# Mus musculus Tyrp1 (5,6-dihydroxyindole-2-carboxylic acid oxidase)

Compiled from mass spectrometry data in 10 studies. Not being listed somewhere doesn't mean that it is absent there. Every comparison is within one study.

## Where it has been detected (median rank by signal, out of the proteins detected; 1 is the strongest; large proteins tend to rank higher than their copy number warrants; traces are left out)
- cancer-associated fibroblasts  #280 of 5500 (1 study)
- lung tumor  #780 of 5500 (1 study)
- B16-F10 cells  #980 of 7400 (1 study)
- B16 cells  #960 of 5600 (1 study)
- retina  #4300 of 7700 (1 study)

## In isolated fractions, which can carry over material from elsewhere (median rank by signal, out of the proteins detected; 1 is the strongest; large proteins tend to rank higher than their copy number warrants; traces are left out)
- B16-F1R2 cells, extracellular vesicles  #1 of 1500 (1 study)
- B16-F1 cells, extracellular vesicles  #2 of 1500 (1 study)
- B16-F10 cells, extracellular vesicles  #2 of 1400 (2 studies)
- Melan-a cells, culture medium  #17 of 850 (1 study)
- Melan-A cells, extracellular vesicles  #17 of 830 (1 study)
- Tm1 cells, culture medium  #19 of 940 (1 study)

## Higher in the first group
- postnatal day 5 vs day 2 [oocytes isolated from mouse ovaries]: 13× (n=6)
- postnatal day 10 vs day 5 [oocytes isolated from mouse ovaries]: 1.6× (n=6)

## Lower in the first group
- Ndufs4 knockout vs non-targeting control [allograft tumors of mouse melanoma cells grown in C57BL/6 mice]: 2.4× (n=4)